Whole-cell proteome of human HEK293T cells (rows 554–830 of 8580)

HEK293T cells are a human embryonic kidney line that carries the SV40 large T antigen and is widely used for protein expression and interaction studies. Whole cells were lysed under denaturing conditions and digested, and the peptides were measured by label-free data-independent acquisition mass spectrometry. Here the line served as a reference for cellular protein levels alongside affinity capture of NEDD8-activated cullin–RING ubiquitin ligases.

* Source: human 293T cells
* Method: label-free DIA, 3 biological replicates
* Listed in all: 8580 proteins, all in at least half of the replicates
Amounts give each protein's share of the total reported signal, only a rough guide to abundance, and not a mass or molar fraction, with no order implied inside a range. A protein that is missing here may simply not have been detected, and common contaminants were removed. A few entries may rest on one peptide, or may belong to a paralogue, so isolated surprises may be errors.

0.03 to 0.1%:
gene	name
AHSA1	Activator of 90 kDa heat shock protein ATPase homolog 1
ANKLE2	Ankyrin repeat and LEM domain-containing protein 2
ANXA2	Annexin A2
ARF4	ADP-ribosylation factor 4
ARIH1	E3 ubiquitin-protein ligase ARIH1
ATP1B3	Sodium/potassium-transporting ATPase subunit beta-3
ATP2A2	Sarcoplasmic/endoplasmic reticulum calcium ATPase 2
CNN3	Calponin-3
COX5B	Cytochrome c oxidase subunit 5B, mitochondrial
DAZAP1	DAZ-associated protein 1
DDOST	Dolichyl-diphosphooligosaccharide--protein glycosyltransferase 48 kDa subunit
DDX19A	ATP-dependent RNA helicase DDX19A
ECHS1	Enoyl-CoA hydratase, mitochondrial
EIF3I	Eukaryotic translation initiation factor 3 subunit I
EMD	Emerin
FABP5	Fatty acid-binding protein 5
FLNB	Filamin-B
FUBP3	Far upstream element-binding protein 3
GLDC	Glycine dehydrogenase (decarboxylating), mitochondrial
GLUD1	Glutamate dehydrogenase 1, mitochondrial
H1-2	Histone H1.2
HM13	Signal peptide peptidase
IDI1	Isopentenyl-diphosphate Delta-isomerase 1
MCM7	DNA replication licensing factor MCM7
MRPL12	Large ribosomal subunit protein bL12m
NCAPG	Condensin complex subunit 3
NEDD8	Ubiquitin-like protein NEDD8
NMT1	Glycylpeptide N-tetradecanoyltransferase 1
NPEPPS	Puromycin-sensitive aminopeptidase
POLL	DNA polymerase lambda
PRMT5	Protein arginine N-methyltransferase 5
PSMA6	Proteasome subunit alpha type-6
PSMC1	26S proteasome regulatory subunit 4
RBM8A	RNA-binding protein 8A
REEP3	Receptor expression-enhancing protein 3
RHOC	Rho-related GTP-binding protein RhoC
RPL36	Large ribosomal subunit protein eL36
SF3A1	Splicing factor 3A subunit 1
SLC1A5	Neutral amino acid transporter B(0)
SLC3A2	4F2 cell-surface antigen heavy chain
SNRNP200	U5 small nuclear ribonucleoprotein 200 kDa helicase
SNRPD3	Small nuclear ribonucleoprotein Sm D3
STRAP	Serine-threonine kinase receptor-associated protein
THRAP3	Thyroid hormone receptor-associated protein 3
XPO1	Exportin-1
YWHAG	14-3-3 protein gamma

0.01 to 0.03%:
gene	name
AARS1	Alanine--tRNA ligase, cytoplasmic
ABCF1	ATP-binding cassette sub-family F member 1
ABRACL	Costars family protein ABRACL
ACTR1A	Alpha-centractin
ACTR3	Actin-related protein 3
ADAR	Double-stranded RNA-specific adenosine deaminase
ADH5	Alcohol dehydrogenase class-3
AIMP1	Aminoacyl tRNA synthase complex-interacting multifunctional protein 1
AKR1B1	Aldo-keto reductase family 1 member B1
ANP32E	Acidic leucine-rich nuclear phosphoprotein 32 family member E
API5	Apoptosis inhibitor 5
ARCN1	Coatomer subunit delta
ATAD3A	ATPase family AAA domain-containing protein 3A
ATP5IF1	ATPase inhibitor, mitochondrial
ATP5MF-PTCD1	ATP5MF-PTCD1 readthrough
ATP5PD	ATP synthase peripheral stalk subunit d, mitochondrial
ATXN2L	Ataxin-2-like protein
BBS9	Protein PTHB1
BCL2L2	Bcl-2-like protein 2
BLVRA	Biliverdin reductase A
BOP1	Ribosome biogenesis protein BOP1
BPNT1	3'(2'),5'-bisphosphate nucleotidase 1
BRAT1	Integrator complex assembly factor BRAT1
BTF3L4	Transcription factor BTF3 homolog 4
BUB1	Mitotic checkpoint serine/threonine-protein kinase BUB1
CACYBP	Calcyclin-binding protein
CALU	Calumenin
CAPRIN1	Caprin-1
CAPZB	F-actin-capping protein subunit beta
CBR1	Carbonyl reductase [NADPH] 1
CBS	Cystathionine beta-synthase
CCNB1	G2/mitotic-specific cyclin-B1
CDC37	Hsp90 co-chaperone Cdc37
CFL2	Cofilin-2
CHD4	DNA helicase
CIAPIN1	Anamorsin
CLINT1	Clathrin interactor 1
CLTA	Clathrin light chain A
CNBP	CCHC-type zinc finger nucleic acid binding protein
CNIH4	Protein cornichon homolog 4
COPA	Coatomer subunit alpha
COPB2	Coatomer subunit beta'
CPSF6	Cleavage and polyadenylation specificity factor subunit 6
CRKL	Crk-like protein
CSTF2	Cleavage stimulation factor subunit 2
CTNNA1	Catenin alpha-1
CYB5B	Cytochrome b5 type B
CYB5R3	NADH-cytochrome b5 reductase 3
CYC1	Cytochrome c1, heme protein, mitochondrial
DBI	Acyl-CoA-binding protein
DCTN2	Dynactin subunit 2
DDX18	ATP-dependent RNA helicase DDX18
DDX39A	ATP-dependent RNA helicase DDX39A
DDX6	Probable ATP-dependent RNA helicase DDX6
DHX15	ATP-dependent RNA helicase DHX15
DMAP1	DNA methyltransferase 1-associated protein 1
DNM2	Dynamin-2
DNPH1	5-hydroxymethyl-dUMP N-hydrolase
DRG1	Developmentally-regulated GTP-binding protein 1
EDC3	Enhancer of mRNA-decapping protein 3
EIF1AY	Eukaryotic translation initiation factor 1A, Y-chromosomal
EIF2S1	Eukaryotic translation initiation factor 2 subunit 1
EIF2S2	Eukaryotic translation initiation factor 2 subunit 2
EIF3H	Eukaryotic translation initiation factor 3 subunit H
EIF3K	Eukaryotic translation initiation factor 3 subunit K
EIF3L	Eukaryotic translation initiation factor 3 subunit L
EIF3M	Eukaryotic translation initiation factor 3 subunit M
EIF4E	Eukaryotic translation initiation factor 4E
EIF5B	Eukaryotic translation initiation factor 5B
ELOB	Elongin-B
EMC1	ER membrane protein complex subunit 1
ENAH	Protein enabled homolog
ENSA	Alpha-endosulfine
ERP29	Endoplasmic reticulum resident protein 29
ESD	S-formylglutathione hydrolase
EZR	Ezrin
FARSB	Phenylalanine--tRNA ligase beta subunit
FH	Fumarate hydratase, mitochondrial
FKBP3	Peptidyl-prolyl cis-trans isomerase FKBP3
FMR1	Fragile X messenger ribonucleoprotein 1
GARS1	Glycine--tRNA ligase
GMPS	GMP synthase [glutamine-hydrolyzing]
GOT1	Aspartate aminotransferase, cytoplasmic
GRB2	Growth factor receptor-bound protein 2
H3C1	Histone H3.1
HDDC2	5'-deoxynucleotidase HDDC2
HDLBP	High density lipoprotein binding protein (Vigilin), isoform CRA_a
HMGN1	Non-histone chromosomal protein HMG-14
HNRNPUL2	Heterogeneous nuclear ribonucleoprotein U-like protein 2
HSD17B4	Peroxisomal multifunctional enzyme type 2
IMMT	MICOS complex subunit MIC60
IPO7	Importin-7
KCTD12	BTB/POZ domain-containing protein KCTD12
KIF5C	Kinesin heavy chain isoform 5C
L3MBTL2	Lethal(3)malignant brain tumor-like protein 2
LAMP2	Lysosome-associated membrane glycoprotein 2
LAP3	Cytosol aminopeptidase
LARP1	La-related protein 1
LARS2	Leucine--tRNA ligase, mitochondrial
LMNB2	Lamin-B2
LRRC47	Leucine-rich repeat-containing protein 47
LSM3	U6 snRNA-associated Sm-like protein LSm3
LSS	Lanosterol synthase
MAGOH/MAGOHB	Protein mago nashi homolog
MAP4	Microtubule-associated protein
MAPK1	Mitogen-activated protein kinase 1
MAPRE1	Microtubule-associated protein RP/EB family member 1
MBD3	Methyl-CpG-binding domain protein 3
MCM5	DNA replication licensing factor MCM5
MCM6	DNA replication licensing factor MCM6
METAP2	Methionine aminopeptidase 2
MRI1	Methylthioribose-1-phosphate isomerase
MRPL20	Large ribosomal subunit protein bL20m
MRPS34	Small ribosomal subunit protein mS34
MRTO4	mRNA turnover protein 4 homolog
MTA2	Metastasis-associated protein MTA2
MTHFD2	Bifunctional methylenetetrahydrofolate dehydrogenase/cyclohydrolase, mitochondrial
MYH10	Myosin-10
MYL12B	Myosin regulatory light chain 12B
NAA15	N-alpha-acetyltransferase 15, NatA auxiliary subunit
NAA50	N-alpha-acetyltransferase 50
NADK2	NAD kinase 2, mitochondrial
NARS1	Asparagine--tRNA ligase, cytoplasmic
NCAPH	Condensin complex subunit 2
NOLC1	Nucleolar and coiled-body phosphoprotein 1
NSDHL	Sterol-4-alpha-carboxylate 3-dehydrogenase, decarboxylating
NUDT21	Cleavage and polyadenylation specificity factor subunit 5
NUTF2	Nuclear transport factor 2
PABPC4	Polyadenylate-binding protein 4
PCBD1	Pterin-4-alpha-carbinolamine dehydratase
PCMT1	Protein-L-isoaspartate(D-aspartate) O-methyltransferase
PDAP1	28 kDa heat- and acid-stable phosphoprotein
PDCD6IP	Programmed cell death 6-interacting protein
PDHA1	Pyruvate dehydrogenase E1 component subunit alpha, somatic form, mitochondrial
PDHB	Pyruvate dehydrogenase E1 component subunit beta, mitochondrial
PFDN2	Prefoldin subunit 2
PGAM5	Serine/threonine-protein phosphatase PGAM5, mitochondrial
PGRMC2	Membrane-associated progesterone receptor component 2
PI4KA	Phosphatidylinositol 4-kinase alpha
PIN4	Peptidyl-prolyl cis-trans isomerase NIMA-interacting 4
PITPNB	Phosphatidylinositol transfer protein beta isoform
PNP	Purine nucleoside phosphorylase
PPIL1	Peptidyl-prolyl cis-trans isomerase-like 1
PPP1CC	Serine/threonine-protein phosphatase PP1-gamma catalytic subunit
PRPS1	Ribose-phosphate pyrophosphokinase 1
PSMA1	Proteasome subunit alpha type-1
PSMA2	Proteasome subunit alpha type-2
PSMB2	Proteasome subunit beta type-2
PSMB5	Proteasome subunit beta type-5
PSMB7	Proteasome subunit beta type-7
PSMC4	26S proteasome regulatory subunit 6B
PSMC6	26S proteasome regulatory subunit 10B
PSMD1	26S proteasome non-ATPase regulatory subunit 1
PSMD11	26S proteasome non-ATPase regulatory subunit 11
PSMD13	26S proteasome non-ATPase regulatory subunit 13
PSMD2	26S proteasome non-ATPase regulatory subunit 2
PSMD8	26S proteasome non-ATPase regulatory subunit 8
PSME3	Proteasome activator complex subunit 3
RAB10	Ras-related protein Rab-10
RAB1B	Ras-related protein Rab-1B
RAB7A	Ras-related protein Rab-7a
RAD23B	UV excision repair protein RAD23 homolog B
RAP1B	Ras-related protein Rap-1b
RNH1	Ribonuclease inhibitor
RNPEP	Aminopeptidase B
RPS15	Small ribosomal subunit protein uS19
RPS29	Small ribosomal subunit protein uS14
RRM1	Ribonucleoside-diphosphate reductase large subunit
SAR1B	Small COPII coat GTPase SAR1B
SCOC	Short coiled-coil protein
SCP2	Sterol carrier protein 2
SDHA	Succinate dehydrogenase [ubiquinone] flavoprotein subunit, mitochondrial
SDHB	Succinate dehydrogenase [ubiquinone] iron-sulfur subunit, mitochondrial
SEC24A	Protein transport protein Sec24A
SEPTIN7	Septin-7
SFN	14-3-3 protein sigma
SGTA	Small glutamine-rich tetratricopeptide repeat-containing protein alpha
SLC16A1	Monocarboxylate transporter 1
SLC25A4	ADP/ATP translocase 1
SMARCC1	SWI/SNF complex subunit SMARCC1
SMC2	Structural maintenance of chromosomes protein 2
SMC4	Structural maintenance of chromosomes protein 4
SMU1	WD40 repeat-containing protein SMU1
SNRPC	U1 small nuclear ribonucleoprotein C
SNRPE	Small nuclear ribonucleoprotein E
SPART	Spartin
SRI	Sorcin
SRRT	Serrate RNA effector molecule homolog
SSR1	Translocon-associated protein subunit alpha
SSR4	Translocon-associated protein subunit delta
STT3A	Dolichyl-diphosphooligosaccharide--protein glycosyltransferase subunit STT3A
SUGT1	Protein SGT1 homolog
SUMO2	Small ubiquitin-related modifier 2
TALDO1	Transaldolase
TARDBP	TAR DNA-binding protein 43
TBCB	Tubulin-folding cofactor B
TCEA1	Transcription elongation factor A protein 1
TCOF1	Treacle protein
TFIP11	Tuftelin-interacting protein 11
TFRC	Transferrin receptor protein 1
TIAL1	Nucleolysin TIAR
TIMM13	Mitochondrial import inner membrane translocase subunit Tim13
TIPIN	TIMELESS-interacting protein
TIPRL	TIP41-like protein
TLN1	Talin-1
TMED9	Transmembrane emp24 domain-containing protein 9
TMEM104	Transmembrane protein 104
TMEM33	Transmembrane protein 33
TOMM20	Mitochondrial import receptor subunit TOM20 homolog
TPD52L2	Tumor protein D54
TPM4	Tropomyosin alpha-4 chain
TPR	Nucleoprotein TPR
TRA2A	Transformer-2 protein homolog alpha
TRMT112	Multifunctional methyltransferase subunit TRM112-like protein
TSN	Translin
TXNDC5	Thioredoxin domain-containing protein 5
U2SURP	U2 snRNP-associated SURP motif-containing protein
UBA2	SUMO-activating enzyme subunit 2
UBE2C	Ubiquitin-conjugating enzyme E2 C
UBE2D2	Ubiquitin-conjugating enzyme E2 D2
UBE2K	Ubiquitin-conjugating enzyme E2 K
UBQLN1	Ubiquilin-1
UQCRC2	Cytochrome b-c1 complex subunit 2, mitochondrial
UVRAG	UV radiation resistance-associated gene protein
VAPA	Vesicle-associated membrane protein-associated protein A
VBP1	Prefoldin subunit 3
WARS1	Tryptophan--tRNA ligase, cytoplasmic
WDR77	Methylosome protein WDR77
XRN2	5'-3' exoribonuclease 2
ZNF140	Zinc finger protein 140
ZRANB2	Zinc finger Ran-binding domain-containing protein 2